## Zea mays LOC100282254 (60S ribosomal protein L13) [B6T5F2]

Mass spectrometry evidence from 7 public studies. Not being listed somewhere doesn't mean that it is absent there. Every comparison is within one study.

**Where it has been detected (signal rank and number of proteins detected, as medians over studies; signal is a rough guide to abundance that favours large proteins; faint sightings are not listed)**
- leaf (Zea mays with Bipolaris maydis)  rank 300 of 680 (1 study)
- root  rank 620 of 1000 (3 studies, 330 to 710)
- root (Zea mays with Herbaspirillum seropedicae)  rank 660 of 1000 (1 study)
- embryo  rank 960 of 1700 (1 study)
- leaf  rank 920 of 1500 (1 study)

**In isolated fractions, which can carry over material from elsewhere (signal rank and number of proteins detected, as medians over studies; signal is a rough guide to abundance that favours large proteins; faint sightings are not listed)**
- leaf, depleted of abundant proteins  rank 530 of 2100 (1 study)

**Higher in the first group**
- PEG osmotic stress vs control in sensitive line — leaves of popcorn maize seedlings of the osmotic-sensitive inbred line 1877-3 — 1.9-fold (n=3)